**Non-esterified fatty acids in gastrocnemius muscle of sedentary nNOS knockout mice**

Mice lacking neuronal nitric oxide synthase (nNOS-/-) cannot make the nitric oxide that normally comes from the muscle membrane. That nitric oxide helps dilate blood vessels during exercise and influences mitochondrial function. Gastrocnemius muscle from sedentary adult male knockout mice was profiled with a targeted LC-MS/MS panel of free long-chain fatty acids.

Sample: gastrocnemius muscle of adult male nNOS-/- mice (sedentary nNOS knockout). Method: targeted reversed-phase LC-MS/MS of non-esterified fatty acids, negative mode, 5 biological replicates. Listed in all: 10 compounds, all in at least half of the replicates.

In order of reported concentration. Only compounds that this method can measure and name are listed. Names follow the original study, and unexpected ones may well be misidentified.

1. Linoleic acid
2. Palmitic acid
3. Oleic acid
4. Palmitoleic acid
5. Linolenic acid
6. DHA
7. Stearic acid
8. Arachidonic acid
9. Myristic acid
10. EPA

Linoleic acid ranks first, followed by palmitic and oleic acids. DHA ranks above stearic and arachidonic acids in this panel.